# mrpl-23 – Large ribosomal subunit protein uL23m in Caenorhabditis elegans [Q9GYS9]

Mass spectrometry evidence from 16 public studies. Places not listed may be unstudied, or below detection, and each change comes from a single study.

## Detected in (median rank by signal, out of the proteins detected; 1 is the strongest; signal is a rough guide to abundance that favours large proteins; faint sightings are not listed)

whole body: no. 1500 of 5200 (6 studies, 910 to 3300)
L4 larva: no. 1600 of 6000 (1 study)
young adult: no. 2000 of 5200 (2 studies, 1800 to 2200)
gonad: no. 1400 of 2500 (1 study)
whole organism: no. 2000 of 4500 (2 studies, 1600 to 2300)
whole animal: no. 2200 of 5000 (3 studies, 1800 to 2900)
larva: no. 2200 of 3300 (1 study)

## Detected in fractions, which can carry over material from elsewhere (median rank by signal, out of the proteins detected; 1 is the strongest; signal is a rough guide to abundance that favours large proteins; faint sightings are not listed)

L4 larva, mitochondria: no. 1800 of 5900 (1 study)

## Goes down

insoluble protein aggregates from Caenorhabditis elegans | day 6 vs day 0, wild type | 1.5× (n=3)
whole adult C. elegans worms | day 5 vs day 1 of adulthood, wild type | 3× (n=4)
whole adult C. elegans worms | day 15 vs day 1 of adulthood, wild type | 2.6× (n=4)